# CELE_R05F9.6, phosphoglucomutase (alpha-D-glucose-1,6-bisphosphate-dependent) in Caenorhabditis elegans

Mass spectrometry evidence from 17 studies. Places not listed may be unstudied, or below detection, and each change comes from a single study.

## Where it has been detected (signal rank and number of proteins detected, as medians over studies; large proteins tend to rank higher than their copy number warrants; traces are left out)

dauer larva  no. 130 of 3100 (1 study)
whole animal  no. 150 of 2200 (3 studies, 75 to 420)
larva  no. 430 of 3300 (1 study)
whole organism  no. 470 of 3800 (3 studies, 410 to 700)
whole body  no. 560 of 4900 (4 studies, 150 to 1000)
young adult  no. 660 of 5200 (2 studies, 640 to 670)
whole body (Caenorhabditis elegans with Salmonella enterica)  no. 180 of 320 (1 study)
gonad  no. 550 of 2500 (1 study)
germline  no. 400 of 720 (1 study)
intestine  no. 810 of 2100 (1 study)
adult worm  no. 840 of 2100 (1 study)

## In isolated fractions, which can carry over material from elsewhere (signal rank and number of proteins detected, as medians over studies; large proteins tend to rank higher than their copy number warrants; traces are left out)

whole-animal lysate, insoluble fraction  no. 71 of 2700 (1 study)
whole-animal lysate, soluble fraction  no. 300 of 4000 (1 study)

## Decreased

single whole adult Caenorhabditis elegans worms | adult day 10 vs adult day 5 | 1.7-fold (n=10)
whole daf-2(e1370) mutant Caenorhabditis elegans larvae | L3 larvae (exiting dauer) vs dauer larvae | 4.2-fold (n=3)
soluble fraction of lysate from non-synchronized hsp-17 deletion Caenorhabditis elegans heated at 37 °C | added Sip1 vs no added chaperone | 1.8-fold (n=4)

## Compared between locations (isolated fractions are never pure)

Caenorhabditis elegans | gonad vs intestine | 14-fold higher (n=3)